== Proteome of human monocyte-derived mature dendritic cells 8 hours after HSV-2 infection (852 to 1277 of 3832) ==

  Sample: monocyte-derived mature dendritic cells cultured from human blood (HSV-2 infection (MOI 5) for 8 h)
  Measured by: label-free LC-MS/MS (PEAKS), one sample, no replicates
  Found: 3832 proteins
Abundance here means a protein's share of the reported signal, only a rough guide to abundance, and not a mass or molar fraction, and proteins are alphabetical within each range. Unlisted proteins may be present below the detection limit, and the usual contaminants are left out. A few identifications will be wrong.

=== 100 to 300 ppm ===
Alanine--tRNA ligase, cytoplasmic (AARS1); ATP-binding cassette sub-family F member 3 (ABCF3); Putative protein-lysine deacylase ABHD14B (ABHD14B); Costars family protein ABRACL (ABRACL); 3-ketoacyl-CoA thiolase, peroxisomal (ACAA1); Acetyl-CoA acetyltransferase, mitochondrial (ACAT1); Acyl-coenzyme A thioesterase 13 (ACOT13); Cytosolic acyl coenzyme A thioester hydrolase (ACOT7); Beta-actin-like protein 2 (ACTBL2); Actin-like protein 6A (ACTL6A); Alpha-actinin-1 (ACTN1); Beta-centractin (ACTR1B); Arf-GAP domain and FG repeat-containing protein 1 (AGFG1); Alkyldihydroxyacetonephosphate synthase, peroxisomal (AGPS); Activator of 90 kDa heat shock protein ATPase homolog 1 (AHSA1).
AH receptor-interacting protein (AIP); CD166 antigen (ALCAM); Aldehyde dehydrogenase family 16 member A1 (ALDH16A1); Aldehyde dehydrogenase family 3 member A2 (ALDH3A2); Rabankyrin-5 (ANKFY1); Acidic leucine-rich nuclear phosphoprotein 32 family member E (ANP32E); AP-1 complex subunit gamma-1 (AP1G1); AP-2 complex subunit alpha-2 (AP2A2); AP-2 complex subunit sigma (AP2S1); Amyloid beta A4 precursor protein-binding family B member 1-interacting protein (APBB1IP); ADP-ribosylation factor 6 (ARF6); Rho GTPase-activating protein 25 (ARHGAP25); Rho guanine nucleotide exchange factor 1 (ARHGEF1); ADP-ribosylation factor-like protein 8A (ARL8A); Beta-arrestin-2 (ARRB2).
Arf-GAP with SH3 domain ANK repeat and PH domain-containing protein 1 (ASAP1); Activating signal cointegrator 1 complex subunit 3 (ASCC3); Bifunctional purine biosynthesis protein ATIC (ATIC); Endoplasmic reticulum transmembrane helix translocase (ATP13A1); Sodium/potassium-transporting ATPase subunit beta-1 (ATP1B1); Sodium/potassium-transporting ATPase subunit beta-3 (ATP1B3); Sarcoplasmic/endoplasmic reticulum calcium ATPase 3 (ATP2A3); ATP synthase F(1) complex subunit delta, mitochondrial (ATP5F1D); ATP synthase peripheral stalk subunit F6, mitochondrial (ATP5PF); V-type proton ATPase subunit d 1 (ATP6V0D1); BAG family molecular chaperone regulator 4 (BAG4); Barrier-to-autointegration factor (BANF1); Apoptosis regulator BAX (BAX); Transcription factor BTF3 (BTF3); eIF5-mimic protein 2 (BZW1).
Chromosome 17 open reading frame 49 (C17orf49); Caprin-1 (CAPRIN1); Caspase-3 (CASP3); Caspase-7 (CASP7); Chromobox protein homolog 3 (CBX3); Coiled-coil domain-containing protein 6 (CCDC6); T-complex protein 1 subunit gamma (CCT3); CD276 antigen (CD276); Tetraspanin (CD81); CDC42 small effector protein 2 (CDC42SE2); Cysteine and histidine-rich domain-containing protein 1 (CHORDC1); CDGSH iron-sulfur domain-containing protein 2 (CISD2); Cytoskeleton-associated protein 4 (CKAP4); Clathrin light chain B (CLTB); Procollagen galactosyltransferase 1 (COLGALT1).
COP9 signalosome complex subunit 3 (COPS3); COP9 signalosome complex subunit 4 (COPS4); COP9 signalosome complex subunit 8 (COPS8); Copine-1 (CPNE1); Copine-3 (CPNE3); Probable serine carboxypeptidase CPVL (CPVL); Quinone oxidoreductase (CRYZ); Exportin-2 (CSE1L); Casein kinase II subunit alpha (CSNK2A1); Cysteine and glycine-rich protein 1 (CSRP1); C-terminal-binding protein 1 (CTBP1); Dipeptidyl peptidase 1 (CTSC); Procathepsin L (CTSL); Protein CutA (CUTA); Cytochrome b5 type B (CYB5B).
Cytochrome c1, heme protein, mitochondrial (CYC1); Cytochrome c (CYCS); Cytoplasmic FMR1-interacting protein 1 (CYFIP1); CXXC motif containing zinc binding protein (CZIB); Dual adapter for phosphotyrosine and 3-phosphotyrosine and 3-phosphoinositide (DAPP1); Putative hydrolase DDAH2 (DDAH2); Triacylglycerol hydrolase DDHD2 (DDHD2); ATP-dependent RNA helicase DDX1 (DDX1); Spliceosome RNA helicase DDX39B (DDX39B); Probable ATP-dependent RNA helicase DDX5 (DDX5); Probable ATP-dependent RNA helicase DDX6 (DDX6); Protein DEK (DEK); Dehydrogenase/reductase SDR family member 11 (DHRS11); Dehydrogenase/reductase SDR family member 9 (DHRS9); ATP-dependent RNA helicase DHX15 (DHX15).
Protein diaphanous homolog 1 (DIAPH1); Dihydrolipoyllysine-residue acetyltransferase component of pyruvate dehydrogenase complex, mitochondrial (DLAT); DnaJ homolog subfamily A member 1 (DNAJA1); DnaJ homolog subfamily A member 2 (DNAJA2); Aspartyl aminopeptidase (DNPEP); 2'-deoxynucleoside 5'-phosphate N-hydrolase 1 (DNPH1); Dipeptidyl peptidase 2 (DPP7); Destrin (DSTN); Dual specificity protein phosphatase 3 (DUSP3); Dynein light chain 1, cytoplasmic (DYNLL1); Enoyl-CoA delta isomerase 1, mitochondrial (ECI1); 116 kDa U5 small nuclear ribonucleoprotein component (EFTUD2); EH domain-containing protein 1 (EHD1); Eukaryotic translation initiation factor 2 subunit 3 (EIF2S3); Eukaryotic translation initiation factor 3 subunit B (EIF3B).
Eukaryotic translation initiation factor 3 subunit C (EIF3C); Eukaryotic translation initiation factor 3 subunit D (EIF3D); Eukaryotic translation initiation factor 3 subunit E (EIF3E); Eukaryotic translation initiation factor 3 subunit G (EIF3G); Eukaryotic translation initiation factor 3 subunit K (EIF3K); Eukaryotic translation initiation factor 3 subunit L (EIF3L); Eukaryotic translation initiation factor 3 subunit M (EIF3M); Eukaryotic initiation factor 4A-II (EIF4A2); Eukaryotic translation initiation factor 4 gamma 2 (EIF4G2); Emerin (EMD); Echinoderm microtubule-associated protein-like 4 (EML4); Epoxide hydrolase 1 (EPHX1); Epidermal growth factor receptor substrate 15-like 1 (EPS15L1); Endoplasmic reticulum-Golgi intermediate compartment protein 1 (ERGIC1); Protein EVI2B (EVI2B).
DUF3456 domain-containing protein (F8W031); Phenylalanine--tRNA ligase alpha subunit (FARSA); Ubiquitin-like FUBI-ribosomal protein eS30 fusion protein (FAU); Squalene synthase (FDFT1); Mitochondrial fission 1 protein (FIS1); Peptidyl-prolyl cis-trans isomerase FKBP3 (FKBP3); Peptidyl-prolyl cis-trans isomerase FKBP4 (FKBP4); Filamin-B (FLNB); Formin-like protein 1 (FMNL1); Ferritin light chain (FTL); Far upstream element-binding protein 1 (FUBP1); Cyclin-G-associated kinase (GAK); UDP-glucose 4-epimerase (GALE); Galactokinase (GALK1); Guanylate-binding protein 1 (GBP1).
Grancalcin (GCA); Elongation factor G, mitochondrial (GFM1); Envelope glycoprotein H (gH) from Human herpesvirus 1; GTPase IMAP family member 4 (GIMAP4); Glutaredoxin-3 (GLRX3); Glia maturation factor gamma (GMFG); GEM-interacting protein (GMIP); Mannose-1-phosphate guanylyltransferase catalytic subunit beta (GMPPB); Guanine nucleotide-binding protein G(q) subunit alpha (GNAQ); Guanine nucleotide-binding protein subunit beta-4 (GNB4); Golgi reassembly-stacking protein 2 (GORASP2); Glutathione peroxidase (GPX4); Protein Aster-A (GRAMD1A); Eukaryotic peptide chain release factor GTP-binding subunit ERF3B (GSPT2); Glutathione synthetase (GSS).
40S ribosomal protein S15a (H3BN98); Hydroxyacyl-coenzyme A dehydrogenase, mitochondrial (HADH); Histidine--tRNA ligase, cytoplasmic (HARS1); Tyrosine-protein kinase (HCK); Histone deacetylase 2 (HDAC2); High density lipoprotein binding protein (Vigilin) isoform CRA_a (HDLBP); Heme-binding protein 2 (HEBP2); 3-hydroxyisobutyrate dehydrogenase, mitochondrial (HIBADH); HLA class II histocompatibility antigen, DM alpha chain (HLA-DMA); HLA class II histocompatibility antigen, DM beta chain (HLA-DMB); Hydroxymethylglutaryl-CoA lyase, mitochondrial (HMGCL); Heme oxygenase 1 (HMOX1); Heme oxygenase 2 (HMOX2); Hematological and neurological-expressed 1-like protein (HN1L); Heterogeneous nuclear ribonucleoprotein H3 (HNRNPH3).
Heterogeneous nuclear ribonucleoprotein U-like protein 1 (HNRNPUL1); Hippocalcin-like protein 1 (HPCAL1); Estradiol 17-beta-dehydrogenase 11 (HSD17B11); Oxidoreductase HTATIP2 (HTATIP2); Isoleucine--tRNA ligase, mitochondrial (IARS2); E3 ubiquitin-protein ligase ICP0 (ICP0) from Human herpesvirus 1; Isocitrate dehydrogenase [NAD] subunit alpha, mitochondrial (IDH3A); Isocitrate dehydrogenase [NAD] subunit beta, mitochondrial (IDH3B); Isocitrate dehydrogenase [NAD] subunit gamma, mitochondrial (IDH3G); Isopentenyl-diphosphate Delta-isomerase 1 (IDI1); Pro-interleukin-16 (IL16); Scaffold protein ILK (ILK); Inositol monophosphatase 1 (IMPA1); Inosine-5'-monophosphate dehydrogenase (IMPDH1); Inverted formin-2 (INF2).
Importin-7 (IPO7); Ras GTPase-activating-like protein IQGAP2 (IQGAP2); Isochorismatase domain-containing protein 1 (ISOC1); Isochorismatase domain-containing protein 2 (ISOC2); IST1 homolog (IST1); Integrin beta-1 (ITGB1); Inositol-tetrakisphosphate 1-kinase (ITPK1); Voltage-gated potassium channel subunit beta-2 (KCNAB2); Uncharacterized protein KIAA1671 (KIAA1671); Kinesin-like protein KIF13B (KIF13B); Kinesin-like protein KIF2A (KIF2A); Kinesin light chain 1 (KLC1); Kinectin (KTN1); Ragulator complex protein LAMTOR5 (LAMTOR5); Leucine--tRNA ligase, cytoplasmic (LARS1).
Delta(14)-sterol reductase LBR (LBR); Mitochondrial proton/calcium exchanger protein (LETM1); LIM and senescent cell antigen-like-containing domain protein 1 (LIMS1); Lamin-B2 (LMNB2); Lipoma-preferred partner (LPP); Leucine-rich PPR motif-containing protein, mitochondrial (LRPPRC); Leucine-rich repeat-containing protein 47 (LRRC47); Tyrosine-protein kinase Lyn (LYN); Lysosomal-trafficking regulator (LYST); Dolichyl-diphosphooligosaccharide--protein glycosyltransferase subunit MAGT1 (MAGT1); Mucosa-associated lymphoid tissue lymphoma translocation protein 1 (MALT1); Microtubule-associated protein 1S (MAP1S); MARCKS-related protein (MARCKSL1); Methionine adenosyltransferase 2 subunit beta (MAT2B); [F-actin]-monooxygenase MICAL1 (MICAL1).
Misshapen-like kinase 1 (MINK1); MOB kinase activator 1A (MOB1A); MOB kinase activator 3A (MOB3A); Mannosyl-oligosaccharide glucosidase (MOGS); Neutrophil cytosol factor 2 (NCF2); NADH dehydrogenase [ubiquinone] 1 alpha subcomplex subunit 10 mitochondrial (NDUFA10); Peptide-N(4)-(N-acetyl-beta-glucosaminyl)asparagine amidase (NGLY1); Protein NipSnap homolog 2 (NIPSNAP2); Omega-amidase NIT2 (NIT2); NAD(P) transhydrogenase, mitochondrial (NNT); Nucleolar protein 56 (NOP56); Nuclear protein localization protein 4 homolog (NPLOC4); Nuclear receptor subfamily 4 group A member 3 (NR4A3); Nuclear receptor-binding protein (NRBP1); Sterol-4-alpha-carboxylate 3-dehydrogenase, decarboxylating (NSDHL).
NSFL1 cofactor p47 (NSFL1C); RNA cytosine C(5)-methyltransferase NSUN2 (NSUN2); NEDD8 ultimate buster 1 (NUB1); Nucleobindin-1 (NUCB1); Nuclear migration protein nudC (NUDC); Cleavage and polyadenylation specificity factor subunit 5 (NUDT21); ADP-sugar pyrophosphatase (NUDT5); UDP-N-acetylglucosamine--peptide N-acetylglucosaminyltransferase 110 kDa subunit (OGT); Obg-like ATPase 1 (OLA1); Serine/threonine-protein kinase OSR1 (OXSR1); Bifunctional phosphoribosylaminoimidazole carboxylase/phosphoribosylaminoimidazole succinocarboxamide synthetase (PAICS); Phosphoenolpyruvate carboxykinase [GTP], mitochondrial (PCK2); Programmed cell death protein 10 (PDCD10); Programmed cell death protein 5 (PDCD5); Phosducin-like protein 3 (PDCL3).
PDZ and LIM domain protein 5 (PDLIM5); Prefoldin subunit 2 (PFDN2); ATP-dependent 6-phosphofructokinase, muscle type (PFKM); Membrane-associated progesterone receptor component 1 (PGRMC1); Phosphoinositide 3-kinase regulatory subunit 4 (PIK3R4); Phosphatidylinositol 5-phosphate 4-kinase type-2 alpha (PIP4K2A); Pirin (PIR); Phosphatidylinositol transfer protein alpha isoform (PITPNA); Urokinase plasminogen activator surface receptor (PLAUR); 1-phosphatidylinositol 4,5-bisphosphate phosphodiesterase beta-2 (PLCB2); 1-phosphatidylinositol 4,5-bisphosphate phosphodiesterase gamma-2 (PLCG2); Pleckstrin homology domain-containing family O member 2 (PLEKHO2); Proteolipid protein 2 (PLP2); Pyridoxal phosphate homeostasis protein (PLPBP); Phosphomannomutase 2 (PMM2).
Patatin-like phospholipase domain-containing protein 6 (PNPLA6); NADPH--cytochrome P450 reductase (POR); Inorganic pyrophosphatase 2, mitochondrial (PPA2); Protein phosphatase 1A (PPM1A); Protein phosphatase 1F (PPM1F); Phostensin (PPP1R18); Peroxiredoxin-2 (PRDX2); cAMP-dependent protein kinase catalytic subunit alpha (PRKACA); Pre-mRNA-processing-splicing factor 8 (PRPF8); Proteasome subunit beta type-10 (PSMB10); Proteasome subunit beta type-7 (PSMB7); 26S proteasome regulatory subunit 4 (PSMC1); 26S proteasome regulatory subunit 6B (PSMC4); 26S proteasome non-ATPase regulatory subunit 13 (PSMD13); 26S proteasome non-ATPase regulatory subunit 14 (PSMD14).
26S proteasome non-ATPase regulatory subunit 6 (PSMD6); 26S proteasome non-ATPase regulatory subunit 8 (PSMD8); 26S proteasome non-ATPase regulatory subunit 9 (PSMD9); Polypyrimidine tract-binding protein 3 (PTBP3); Serine/threonine-protein phosphatase 2A activator (PTPA); Glycogen phosphorylase, brain form (PYGB); Glycogen phosphorylase, liver form (PYGL); Partner of Y14 and mago (PYM1); Ras-related protein Rab-10 (RAB10); Rab3 GTPase-activating protein catalytic subunit (RAB3GAP1); Ras-related protein Rab-6C (RAB6C); Ras-related protein Rab-7b (RAB7B); Ras-related protein Rab-9A (RAB9A); Rab GTPase-binding effector protein 1 (RABEP1); Rab GTPase-activating protein 1 (RABGAP1).
Ras-related protein Ral-B (RALB); Ran GTPase-activating protein 1 (RANGAP1); Ras-related protein Rap-2b (RAP2B); Arginine--tRNA ligase, cytoplasmic (RARS1); Histone-binding protein RBBP4 (RBBP4); RNA-binding protein 14 (RBM14); RNA-binding protein 8A (RBM8A); Protein RCC2 (RCC2); CapZ-interacting protein (RCSD1); Retinol dehydrogenase 11 (RDH11); ATP-dependent DNA helicase Q1 (RECQL); RELA protein (RELA); Transcription factor RelB (RELB); Regulator of G-protein signaling 10 (RGS10); Rho-related GTP-binding protein RhoC (RHOC).
RNA-binding protein RO60 (RO60); Protein XRP2 (RP2); RNA polymerase II-associated protein 3 (RPAP3); Ribosomal protein L15 (RPL15); Large ribosomal subunit protein eL33 (RPL35A); Large ribosomal subunit protein eL43 (RPL37A); Large ribosomal subunit protein uL10 (RPLP0); 40S ribosomal protein S15 (RPS15); Small ribosomal subunit protein eS17 (RPS17); 40S ribosomal protein S21 (RPS21); Small ribosomal subunit protein uS12 (RPS23); Small ribosomal subunit protein eS26 (RPS26); Small ribosomal subunit protein eS27 (RPS27); Small ribosomal subunit protein uS14 (RPS29); Small ribosomal subunit protein eS6 (RPS6).
Ribosomal protein S6 kinase alpha-3 (RPS6KA3); RNA-splicing ligase RtcB homolog (RTCB); RUN and FYVE domain-containing protein 1 (RUFY1); RuvB-like 1 (RUVBL1); Phosphatidylinositol-3-phosphatase SAC1 (SACM1L); Small COPII coat GTPase SAR1A (SAR1A); Spliceosome associated factor 3, U4/U6 recycling protein (SART3); SAM and SH3 domain-containing protein 3 (SASH3); Secretory carrier-associated membrane protein 2 (SCAMP2); Secretory carrier-associated membrane protein 3 (SCAMP3); Sec1 family domain-containing protein 1 (SCFD1); Retinoid-inducible serine carboxypeptidase (SCPEP1); Succinate dehydrogenase [ubiquinone] iron-sulfur subunit, mitochondrial (SDHB); Signal peptidase complex catalytic subunit SEC11 (SEC11A); Protein transport protein Sec24C (SEC24C).
Protein transport protein Sec24D (SEC24D); Protein transport protein Sec61 subunit alpha isoform 1 (SEC61A1); Semaphorin-7A (SEMA7A); Septin 11 isoform CRA_b (SEPT11); Plasminogen activator inhibitor 2 (SERPINB2); Splicing factor 1 (SF1); Splicing factor 3A subunit 1 (SF3A1); Splicing factor 3A subunit 3 (SF3A3); Splicing factor 3B subunit 1 (SF3B1); Splicing factor 3B subunit 2 (SF3B2); Splicing factor 3B subunit 3 (SF3B3); Sideroflexin-3 (SFXN3); Small glutamine-rich tetratricopeptide repeat-containing protein alpha (SGTA); SH3 domain-binding protein 1 (SH3BP1); Serine hydroxymethyltransferase, mitochondrial (SHMT2).
Shootin-1 (SHTN1); S-phase kinase-associated protein 1 (SKP1); Monocarboxylate transporter 4 (SLC16A3); Tricarboxylate transport protein, mitochondrial (SLC25A1); Mitochondrial 2-oxoglutarate/malate carrier protein (SLC25A11); 4F2 cell-surface antigen heavy chain (SLC3A2); Choline transporter-like protein 1 (SLC44A1); STE20-like serine/threonine-protein kinase (SLK); Small acidic protein (SMAP); U1 small nuclear ribonucleoprotein 70 kDa (SNRNP70); U2 small nuclear ribonucleoprotein A' (SNRPA1); Small nuclear ribonucleoprotein Sm D2 (SNRPD2); Small nuclear ribonucleoprotein F (SNRPF); NHP2-like protein 1 (SNU13); Sorting nexin-1 (SNX1).
Sorting nexin-3 (SNX3); Sorting nexin-5 (SNX5); Signal peptidase complex subunit 2 (SPCS2); Signal peptidase complex subunit 3 (SPCS3); Kunitz-type protease inhibitor 1 (SPINT1); Signal recognition particle subunit SRP68 (SRP68); Signal recognition particle subunit SRP72 (SRP72); Signal recognition particle 9 kDa protein (SRP9); Serrate RNA effector molecule homolog (SRRT); Translocon-associated protein subunit alpha (SSR1); Signal transducer and activator of transcription 1-alpha/beta (STAT1); Serine/threonine-protein kinase 10 (STK10); Dolichyl-diphosphooligosaccharide--protein glycosyltransferase subunit STT3B (STT3B); Syntaxin-12 (STX12); Succinate--CoA ligase [ADP-forming] subunit beta, mitochondrial (SUCLA2).
Succinate--CoA ligase [GDP-forming] subunit beta, mitochondrial (SUCLG2); Protein SGT1 homolog (SUGT1); Heterogeneous nuclear ribonucleoprotein Q (SYNCRIP); Nesprin-1 (SYNE1); Tapasin (TAPBP); TAR DNA-binding protein 43 (TARDBP); Threonine--tRNA ligase 1, cytoplasmic (TARS1); Tubulin-folding cofactor B (TBCB); Testin (TES); Protein TFG (TFG); Mitochondrial import inner membrane translocase subunit Tim13 (TIMM13); Transmembrane 9 superfamily member 3 (TM9SF3); Calcium load-activated calcium channel (TMCO1); Transmembrane emp24 domain-containing protein 5 (TMED5); Voltage-gated monoatomic cation channel TMEM109 (TMEM109).
Transmembrane protein 205 (TMEM205); Toll-interacting protein (TOLLIP); Target of Myb1 membrane trafficking protein (TOM1); Mitochondrial import receptor subunit TOM34 (TOMM34); Mitochondrial import receptor subunit TOM70 (TOMM70); Torsin-1A-interacting protein 1 (TOR1AIP1); Tumor protein D54 (TPD52L2); TRAF-type zinc finger domain-containing protein 1 (TRAFD1); Heat shock protein 75 kDa, mitochondrial (TRAP1); E3 ubiquitin/ISG15 ligase TRIM25 (TRIM25); tRNA (adenine(58)-N(1))-methyltransferase non-catalytic subunit TRM6 (TRMT6); Triplex capsid protein 2 (TRX2) from Human herpesvirus 1; Translin (TSN); Tubulin--tyrosine ligase-like protein 12 (TTLL12); Thioredoxin, mitochondrial (TXN2).
Thioredoxin-like protein 1 (TXNL1); Ubiquitin-like modifier-activating enzyme 6 (UBA6); Ubiquitin-associated protein 2-like (UBAP2L); Ubiquitin-conjugating enzyme E2 D1 (UBE2D1); SUMO-conjugating enzyme (UBE2I); NEDD8-conjugating enzyme Ubc12 (UBE2M); E3 ubiquitin-protein ligase UBR4 (UBR4); Ubiquitin recognition factor in ER-associated degradation protein 1 (UFD1); Uracil-DNA glycosylase (UL2) from Human herpesvirus 1; Capsid scaffolding protein (UL26) from Human herpesvirus 1; Tegument protein UL47 (UL47) from Human herpesvirus 1; Regulator of nonsense transcripts 1 (UPF1); Uridine phosphorylase 1 (UPP1); ICP47 protein (US12) from Human herpesvirus 1; Ubiquitin carboxyl-terminal hydrolase 5 (USP5).
Vesicle-associated membrane protein 3 (VAMP3); Guanine nucleotide exchange factor VAV2 (VAV2); Chromosome 6 open reading frame 55 isoform CRA_b (VTA1); Xaa-Pro aminopeptidase 1 (XPNPEP1); Exportin-1 (XPO1); CAAX prenyl protease 1 homolog (ZMPSTE24).